**5566099 (Spectrin), Aedes aegypti [A0A6I8TQK0]**

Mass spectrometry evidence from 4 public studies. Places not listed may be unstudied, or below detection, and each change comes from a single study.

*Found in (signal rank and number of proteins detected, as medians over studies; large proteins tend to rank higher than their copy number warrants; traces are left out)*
testis (Aedes aegypti with Wolbachia pipientis): #5 of 2400 (1 study)
midgut: #7 of 2900 (1 study)
larva: #120 of 860 (1 study)
adult female: #120 of 450 (1 study)
Aag-2 cells: #220 of 1400 (1 study)
Aag-2 cells (Aedes aegypti with Chikungunya virus): #220 of 1300 (1 study)

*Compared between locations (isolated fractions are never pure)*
early embryo vs testis [Aedes aegypti]: quantified only in testis (n=3)